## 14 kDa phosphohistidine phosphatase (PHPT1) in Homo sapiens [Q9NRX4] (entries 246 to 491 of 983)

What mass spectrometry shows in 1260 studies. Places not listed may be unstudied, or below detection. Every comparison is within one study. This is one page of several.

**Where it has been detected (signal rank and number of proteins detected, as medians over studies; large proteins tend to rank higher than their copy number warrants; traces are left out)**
  AC16 cells (Homo sapiens with Severe acute respiratory syndrome coronavirus 2)  #1100 of 4400 (1 study)
  bronchial epithelial cells (Homo sapiens with Severe acute respiratory syndrome coronavirus 2)  #1200 of 5400 (1 study)
  adrenal medulla  #840 of 2400 (1 study)
  NALM-6 cells  #1500 of 8100 (1 study)
  HSB-2 cells  #980 of 3300 (1 study)
  PLB-985 cells  #1300 of 5900 (1 study)
  IMR-32 cells  #970 of 3200 (1 study)
  LNCaP cells  #1300 of 6000 (7 studies, 780 to 4100)
  ascending colon  #820 of 2300 (1 study)
  colon mucosa  #1100 of 3700 (4 studies, 480 to 3000)
  adrenal gland  #1200 of 4900 (2 studies)
  lung  #980 of 3200 (10 studies, middle half 620 to 1700)
  SIG-M5 cells  #1300 of 5800 (1 study)
  HGEK-16 gingival keratinocytes (Homo sapiens with Aggregatibacter aphrophilus)  #1000 of 3300 (1 study)
  VCaP cells  #1400 of 6300 (2 studies, 770 to 2000)
  SNU-475 cells  #560 of 1000 (1 study)
  ERα-CALUX cells  #1200 of 4700 (1 study)
  HGEK-16 gingival keratinocytes (Homo sapiens with Aggregatibacter actinomycetemcomitans)  #1000 of 3300 (1 study)
  THP-1 cells (Homo sapiens with Semliki Forest virus)  #1200 of 4900 (1 study)
  WM239A cells  #1500 of 7200 (1 study)
  SD-1 cells  #1300 of 5700 (1 study)
  GSC456 glioblastoma stem cells  #1500 of 7000 (1 study)
  embryoid bodies  #1500 of 7200 (1 study)
  meningioma  #590 of 1100 (3 studies, 260 to 790)
  peripheral blood leukocytes  #1200 of 4100 (1 study)
  medulloblastoma tumor  #1600 of 8300 (1 study)
  HGEK-16 gingival keratinocytes  #1000 of 3100 (1 study)
  NCH82 cells  #930 of 2600 (1 study)
  subcutaneous adipose tissue  #1100 of 3900 (3 studies, 460 to 2900)
  thrombus  #880 of 2300 (1 study)
  foreskin fibroblasts  #1000 of 3000 (3 studies, 830 to 2200)
  bone marrow plasma cells  #1300 of 4900 (2 studies, 420 to 2200)
  white matter  #940 of 2600 (5 studies, 500 to 3200)
  internal thoracic artery endothelial cells  #1000 of 3000 (1 study)
  ACHN cells  #1100 of 3400 (1 study)
  SK-MEL-147 cells  #1600 of 8000 (1 study)
  HEK293 Flp-In cells  #1700 of 8400 (1 study)
  GAMG cells  #1600 of 7000 (2 studies, 830 to 2300)
  coronary artery endothelial cells  #1300 of 4700 (3 studies, 780 to 1300)
  H1688 cells  #860 of 2200 (1 study)
  LN-18 cells  #880 of 2300 (1 study)
  SNU-C5 cells (Homo sapiens with Escherichia coli)  #1800 of 9100 (1 study)
  Panc 10.05 cells  #1400 of 5500 (1 study)
  ALL-SIL cells  #1100 of 3300 (1 study)
  AMO-1 cells  #1200 of 3900 (2 studies, 860 to 1500)
  THP-1 macrophages  #1200 of 4000 (10 studies, middle half 720 to 1600)
  carotid atherosclerotic plaque  #1000 of 3000 (2 studies, 870 to 1200)
  lymphoma cell lines  #1800 of 9100 (1 study)
  Jurkat cells  #1500 of 6200 (17 studies, middle half 1200 to 2200)
  H226 cells  #1100 of 3100 (1 study)
  bone marrow stromal cells  #750 of 1600 (1 study)
  metastatic pancreatic ductal adenocarcinoma tumor  #1600 of 7000 (1 study)
  A549-ACE2 cells  #1400 of 5700 (3 studies, 830 to 2000)
  H460 cells  #1500 of 6500 (1 study)
  midbrain organoids  #1300 of 4400 (2 studies, 1000 to 1500)
  RC-K8 cells  #1700 of 7800 (1 study)
  brain  #1300 of 4900 (4 studies, 1200 to 2100)
  OMM2.5 cells  #1100 of 3400 (1 study)
  ARPE-19 cells  #1600 of 6600 (2 studies, 890 to 2200)
  monocytes  #1100 of 3400 (2 studies, 460 to 1800)
  Huh1 cells  #1500 of 5900 (2 studies, 1200 to 1700)
  KGN cells  #1300 of 4600 (2 studies)
  MCF7 and T47D cells  #1700 of 7400 (1 study)
  stem cell-derived islets  #1300 of 4700 (1 study)
  CD8+ T cells  #850 of 2000 (2 studies, 740 to 970)
  A549 cells (Homo sapiens with Simian adenovirus Y25 with Severe acute respiratory syndrome coronavirus 2)  #1500 of 6400 (1 study)
  EA.hy926 cells  #1700 of 7900 (2 studies, 720 to 2700)
  skin  #1200 of 3600 (6 studies, 450 to 2200)
  colon  #1300 of 4600 (4 studies, 1100 to 1900)
  HEK293T cells  #1400 of 5500 (42 studies, middle half 900 to 2000)
  mitral valve  #1100 of 3000 (1 study)
  CD34+ bone marrow cells  #1200 of 4100 (1 study)
  keratinocytes  #1200 of 4100 (6 studies, 1000 to 1900)
  A549-ACE2 cells (Homo sapiens with Severe acute respiratory syndrome coronavirus 2)  #1500 of 5700 (3 studies, 830 to 1900)
  A549 cells (Homo sapiens with Influenza A virus)  #1600 of 7100 (4 studies, 570 to 4600)
  HFFF-TERT fibroblasts (Homo sapiens with human cytomegalovirus)  #1500 of 5800 (1 study)
  medulloblastoma  #1700 of 7700 (2 studies, 1600 to 1800)
  dermal lymphatic endothelial cells  #1300 of 4600 (1 study)
  spleen  #1100 of 3200 (1 study)
  SH-SY5Y cells  #1700 of 7300 (14 studies, middle half 1000 to 2600)
  ovarian carcinoma  #1300 of 4400 (1 study)
  seminal vesicle  #830 of 1800 (1 study)
  lung tumor  #1500 of 5700 (4 studies, 1100 to 3400)
  SK-N-BE(2) cells  #1600 of 6600 (2 studies, 780 to 2400)
  Huh7 cells (Homo sapiens with Severe acute respiratory syndrome coronavirus 2)  #1500 of 5900 (2 studies, 810 to 2200)
  SW620 cells  #1400 of 5000 (4 studies, 1300 to 4300)
  iPSC-derived neurons  #1600 of 6600 (5 studies, 280 to 2800)
  meibomian gland carcinoma cells  #1200 of 3800 (1 study)
  KARPAS-45 cells  #1100 of 3400 (1 study)
  ventricular zone  #1000 of 2600 (1 study)
  prostate  #1300 of 4700 (2 studies, 380 to 2300)
  embryonic stem cells  #1700 of 7200 (5 studies, 1000 to 3100)
  astrocytes  #1200 of 4000 (3 studies, 1200 to 1800)
  HEK293 cells  #1500 of 5700 (46 studies, middle half 1100 to 1800)
  NUGC cells  #940 of 2200 (1 study)
  exocrine pancreas  #1500 of 5800 (2 studies, 1200 to 1900)
  C1R cells  #950 of 2200 (1 study)
  2102Ep cells  #1100 of 3200 (1 study)
  AsPC-1 cells  #1300 of 4000 (3 studies, 1100 to 1500)
  KURAMOCHI cells  #1400 of 5100 (1 study)
  N/TERT keratinocytes  #1400 of 4700 (1 study)
  pericytes  #1600 of 6500 (1 study)
  SNU-C5 cells  #1800 of 8000 (1 study)
  AML blasts  #1400 of 5000 (1 study)
  SW1463 cells  #1900 of 8600 (1 study)
  kidney tubulointerstitium  #1700 of 6800 (1 study)
  premotor cortex  #1200 of 3700 (1 study)
  melanoma  #1800 of 7300 (3 studies, 1500 to 4100)
  KBM-7 cells  #1800 of 7500 (1 study)
  endometrial stromal cells  #740 of 1300 (1 study)
  DLD-1 cells  #1400 of 4600 (5 studies, 1200 to 5100)
  NT2-D1 cells  #1400 of 4800 (1 study)
  H1299 cells  #1800 of 7300 (3 studies, 1300 to 2300)
  paraganglioma  #1200 of 3500 (1 study)
  anus  #1000 of 2600 (1 study)
  SW1990 cells  #1700 of 7000 (1 study)
  NB1 cells  #1900 of 8300 (2 studies, 1300 to 2500)
  LM3 cells  #1500 of 5300 (1 study)
  Ramos cells  #1600 of 5500 (4 studies, 1100 to 1900)
  SK-MEL-2 cells  #1700 of 6600 (1 study)
  triple-negative breast cancer cells  #1000 of 2300 (1 study)
  NCI-H1568 cells  #1800 of 7200 (1 study)
  MOLM-13 cells  #1600 of 5800 (3 studies, 640 to 4100)
  epidermal keratinocytes  #1100 of 2600 (2 studies, 590 to 1500)
  medulla oblongata  #1200 of 2900 (1 study)
  Merkel cell carcinoma xenograft tumor (Homo sapiens with Mus musculus)  #2200 of 11000 (1 study)
  HFFF-TERT fibroblasts  #1800 of 6900 (2 studies, 1300 to 2200)
  monocyte-derived macrophages  #1500 of 5000 (8 studies, middle half 1200 to 2100)
  LN-229 cells  #700 of 1100 (1 study)
  left ventricle myocardium  #1100 of 2700 (2 studies, 380 to 1900)
  HaCaT cells (Homo sapiens with Human alphaherpesvirus 1)  #1600 of 5800 (1 study)
  Huh7 cells (Homo sapiens with SARS coronavirus)  #1700 of 6500 (1 study)
  umbilical cord blood  #1000 of 2200 (1 study)
  SK-OV-3 cells  #1300 of 3400 (4 studies, 310 to 3200)
  MV4-11 cells  #1700 of 6300 (6 studies, 730 to 3600)
  organotypic epidermis  #1800 of 6700 (1 study)
  umbilical vein endothelial cells  #1400 of 4100 (6 studies, 1100 to 2700)
  ML-2 cells  #1700 of 5800 (1 study)
  MD55A3 cells  #1900 of 7700 (1 study)
  OCI-AML5 cells  #1700 of 5900 (1 study)
  uterine fluid  #1100 of 2400 (1 study)
  ocular surface  #880 of 1600 (1 study)
  PL45 cells  #1100 of 2500 (1 study)
  memory T cells  #1600 of 5500 (1 study)
  macrophages  #1400 of 3900 (1 study)
  Huh7 cells (Homo sapiens with Zika virus)  #930 of 1800 (1 study)
  exocrine pancreas parenchyma  #1700 of 5900 (1 study)
  cartilage chondrocytes  #1200 of 3100 (1 study)
  iPSC-derived neural cells  #2000 of 8300 (1 study)
  U-87 MG cells  #1900 of 7400 (3 studies, 1700 to 2900)
  kidney tubular epithelial cells  #2100 of 9200 (1 study)
  B-ALL cells  #940 of 1800 (1 study)
  thyroid gland  #1400 of 4100 (2 studies, 1100 to 1700)
  RPE1 cells  #1400 of 3800 (4 studies, 820 to 1600)
  reticulocytes  #760 of 1200 (1 study)
  Mono-Mac-6 cells  #1700 of 6000 (1 study)
  IGROV1 cells  #1600 of 5200 (1 study)
  HFF-1 cells  #1500 of 4700 (4 studies, 750 to 1800)
  mural thrombus  #930 of 1700 (1 study)
  OV81.2 cells  #1900 of 7200 (1 study)
  TT cells  #2000 of 8100 (1 study)
  bone marrow mesenchymal stem cells  #1400 of 4000 (3 studies, 580 to 3600)
  stratum corneum  #1300 of 3500 (1 study)
  iPSC-derived cardiomyocytes  #1700 of 6000 (7 studies, 400 to 2300)
  NCI-H1975 cells  #1700 of 5500 (2 studies, 1400 to 1900)
  thymus  #1200 of 3100 (1 study)
  KG-1a cells  #1700 of 6000 (1 study)
  kidney cortex  #1500 of 4600 (2 studies, 1100 to 2000)
  MM6 cells  #1700 of 5900 (1 study)
  P12-ICHIKAWA cells  #1300 of 3300 (1 study)
  CCRF-CEM cells  #1400 of 3600 (1 study)
  peripheral blood leukemia cells  #1700 of 5600 (3 studies, 1500 to 2200)
  SEM cells  #2100 of 8100 (1 study)
  adipose tissue mast cells  #1200 of 3000 (1 study)
  Ewing sarcoma xenograft tumors (Homo sapiens with Mus musculus)  #1700 of 5600 (1 study)
  ABC-1 cells  #1300 of 3300 (1 study)
  PSN1 cells  #2200 of 8900 (1 study)
  cultured cancer cells  #2100 of 8300 (1 study)
  KM12 cells  #1500 of 4300 (1 study)
  MKN cells  #1100 of 2200 (1 study)
  MM.1S cells  #1700 of 5600 (8 studies, middle half 1500 to 2400)
  Caki-1 cells  #1100 of 2300 (2 studies, 830 to 1400)
  conventional CD4+ T cells  #1300 of 3000 (1 study)
  pancreatic ductal adenocarcinoma xenograft (Homo sapiens with Mus musculus)  #1200 of 2800 (1 study)
  UT-7 cells  #1800 of 5900 (1 study)
  EOL-1 cells  #1800 of 5900 (1 study)
  MIA PaCa-2 cells  #1700 of 5200 (9 studies, middle half 1300 to 3200)
  cancer cell lines  #1900 of 6900 (2 studies, 1100 to 2800)
  OE19 cells  #1300 of 3200 (1 study)
  THP-1 cells  #1700 of 5100 (15 studies, middle half 1300 to 2100)
  cervical squamous cell carcinoma cells  #1900 of 6300 (1 study)
  myotubes  #1100 of 2300 (2 studies, 740 to 1500)
  Kasumi-1 cells  #1500 of 4200 (3 studies, 770 to 1500)
  NCI-H1650 cells  #1400 of 3300 (1 study)
  HCT116 cells  #1700 of 5300 (27 studies, middle half 1400 to 2300)
  MDA-MB-415 cells  #1500 of 4000 (1 study)
  PNT1A cells  #1700 of 5300 (1 study)
  thyroid  #1000 of 1900 (3 studies, 500 to 1400)
  Hs 766T cells  #1200 of 2400 (2 studies, 1100 to 1200)
  hepatocytes  #1500 of 4100 (5 studies, 800 to 2800)
  SW48 cells  #1400 of 3400 (1 study)
  A2780 cells  #1900 of 6100 (4 studies, 880 to 4600)
  HPNE cells  #1700 of 4900 (1 study)
  neuroblastoma cells  #1500 of 3800 (1 study)
  glioblastoma primary cells  #1300 of 3200 (1 study)
  colorectal tumor  #1500 of 3600 (4 studies, 780 to 1800)
  KG-1 cells  #1900 of 6000 (1 study)
  iPSC-derived cortical neurons  #1800 of 5500 (2 studies, 590 to 3000)
  A-498 cells  #1800 of 5300 (2 studies, 1100 to 2500)
  HFFF-TERT fibroblasts (Homo sapiens with Vaccinia virus)  #2000 of 6900 (2 studies, 1400 to 2600)
  temporal lobe  #1500 of 3800 (1 study)
  intestinal organoid monolayers (Homo sapiens with microbial community)  #1900 of 6300 (1 study)
  22Rv1 cells  #1700 of 5000 (8 studies, middle half 1400 to 2300)
  MKL-1 cells (Homo sapiens with Merkel cell polyomavirus)  #1500 of 3900 (1 study)
  hippocampal graft (Homo sapiens with Mus musculus)  #2100 of 7600 (1 study)
  CD3+ T cells  #1400 of 3100 (1 study)
  Hs 578T cells  #1800 of 5500 (1 study)
  peripheral blood AML blasts  #1800 of 5500 (1 study)
  breast tumor  #1300 of 2800 (5 studies, 520 to 2700)
  SET-2 cells  #1900 of 5900 (1 study)
  Caco-2 cells  #1700 of 4900 (6 studies, 580 to 3400)
  induced pluripotent stem cells  #2100 of 7200 (17 studies, middle half 1200 to 2900)
  neutrophils  #1400 of 3100 (4 studies, 670 to 1800)
  Capan-2 cells  #1200 of 2400 (3 studies, 1100 to 1400)
  HMy2.C1R cells  #2200 of 7700 (1 study)
  DKFZ-BT40 cells  #1900 of 5600 (1 study)
  NCM460 cells  #920 of 1300 (1 study)
  hepatocyte spheroids  #1400 of 3200 (3 studies, 1100 to 1600)
  RPMI-8226 cells  #1700 of 4900 (3 studies, 920 to 3200)
  H441 cells  #2200 of 7600 (3 studies, 2100 to 2800)
  bronchial epithelial cells  #1700 of 4600 (2 studies, 1100 to 2300)
  olfactory bulb  #1400 of 3000 (2 studies, 660 to 2100)
  myocardium  #1300 of 2800 (1 study)
  fibroblasts (Homo sapiens with Murine respirovirus)  #2200 of 7300 (1 study)
  SiHa cells (Homo sapiens with Human papillomavirus type 16)  #1600 of 3900 (1 study)
  iPSC-derived dopaminergic neurons  #2400 of 8800 (1 study)
  induced hepatocytes  #1900 of 5900 (1 study)
  frontal cortex  #1500 of 3500 (6 studies, 640 to 1800)
  HAP1 cells  #2100 of 7100 (9 studies, middle half 1800 to 3300)
  T cells  #1400 of 3000 (3 studies, 1300 to 2000)
  liver spheroids  #2000 of 5900 (1 study)
  DAOY cells  #2000 of 5900 (2 studies, 1600 to 2300)
  cerebellum  #1600 of 3700 (5 studies, 800 to 2500)
  bladder cancer cell lines  #1800 of 4900 (1 study)
  H1975 cells  #1400 of 3000 (1 study)
  cancer-associated fibroblasts  #2100 of 6700 (2 studies, 1600 to 2500)